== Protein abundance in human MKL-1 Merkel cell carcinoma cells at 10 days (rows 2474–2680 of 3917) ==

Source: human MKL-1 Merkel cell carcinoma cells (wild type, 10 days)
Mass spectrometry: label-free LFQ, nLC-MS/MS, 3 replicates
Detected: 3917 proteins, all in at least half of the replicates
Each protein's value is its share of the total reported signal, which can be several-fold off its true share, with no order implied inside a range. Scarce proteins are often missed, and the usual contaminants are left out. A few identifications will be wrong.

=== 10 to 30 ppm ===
ACAA1
ACOT13
ACP3
ACTR10
ADPGK
AGA
AGO1
AHCYL1
AKT1
AMPD2
ANAPC7
AP3S1
ARHGAP17
ARID1B
ARID2
ARIH1
ARL6IP6
ARSB
ATP6V1G1
ATP8A1
BACC1
BCCIP
BIRC6
BPTF
BTAF1
CA9
CARMIL1
CCDC90B
CDC23
CEBPZ
CEP97
CGGBP1
CLCN3
COG1
COMMD2
COMMD3
COQ6
CWC15
DDX55
DHODH
DHX29
DLG1
DLGAP4
DNAJC17
DNAJC2
DNPEP
EEA1
EEFSEC
EHMT1
EIF4G3
EMG1
EP400
ERCC4
EXOC3
EYA4
F11R
GABARAPL2
GEMIN4
GK2
GNB1L
GOLGA3
GSE1
GSTK1
HEBP2
HECTD3
HIGD2A
HM13
HMGCL
HPDL
HSDL1
HYPK
IFRD1
INTS2
INTS4
INTS6
IRGQ
ISYNA1
KIF11
KIF13B
LAMB1
LASP1
LEMD3
LIN7C
LMAN2L
LRP1
LRRC8D
LSM14B
LYAR
LYRM7
MAPK3
MAPRE2
MAVS
MCU
METTL3
MFAP1
MGST3
MIX23
MLYCD
MMAB
MPHOSPH10
MROH1
MROH2A
MRPL1
MRPL39
MRPL46
MRPL53
MRPS31
MRPS35
MTCL3
NAGA
NAPB
NDRG3
NDUFA11
NDUFB9
NFIA
NOL6
NOL9
NOP14
NOP16
NRBP1
NUBP2
NUDT1
NUP37
NUP43
NUP58
OSTF1
PALM
PAM16
PARN
PCYT2
PDLIM3
PDZD11
PFDN4
PHYHIPL
PIP4K2C
PLOD3
PLXNB2
POGLUT2
POLDIP2
POLE3
PPIL1
PPM1B
PPP2R5C
PPP6R1
PRPF39
PSME3IP1
PSMG3
PTDSS1
PTRH2
RAB1A
RAB3D
RAB5A
RAVER2
RBBP6
RBM5
RDH14
RPS6KA3
RRAGA
RSF1
RUSF1
SAMD4B
SAP130
SAP18
SBNO1
SCML2
SCPEP1
SEC23IP
SEC61B
SEC61G
SHPK
SLC25A40
SLC38A2
SLC38A5
SLC4A1AP
SMAP2
SMARCA2
SNX9
SPIN1
SPNS1
SRBD1
SRPK2
STK17B
STK26
STRIP1
STRN
TAF15
TBL3
TIMM23/TIMM23B
TLK2
TMED8
TRIP12
TRIP13
TSEN34
TTC19
UBE2R2
UBL4A
UGT8
UHRF2
USP11
VEZF1
VPS18
VPS33A
VPS35L
WDR70
XPNPEP3
ZC3H11A
ZC3HC1